## CHLRE_09g400812v5 ((1 of 2) PF12325 - TATA element modulatory factor 1 TATA binding (TMF_TATA_bd)) in Chlamydomonas reinhardtii

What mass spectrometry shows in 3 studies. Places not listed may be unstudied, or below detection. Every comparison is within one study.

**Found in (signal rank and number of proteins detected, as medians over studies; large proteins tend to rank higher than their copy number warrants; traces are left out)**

cultured cells — #4500 of 9200 (2 studies, 3200 to 5800)

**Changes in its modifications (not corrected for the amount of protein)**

S458 phosphorylation (CHLRE_09g400812v5): high light for 24 h vs normal light, in Chlamydomonas reinhardtii cells grown photoautotrophically in TP medium (strains CC-124, CC-125 and CC-4375 IFT46::YFP): 2.3× higher (n=12)
S462 phosphorylation (CHLRE_09g400812v5): high light for 24 h vs normal light, in Chlamydomonas reinhardtii cells grown photoautotrophically in TP medium (strains CC-124, CC-125 and CC-4375 IFT46::YFP): 3.1× higher (n=12)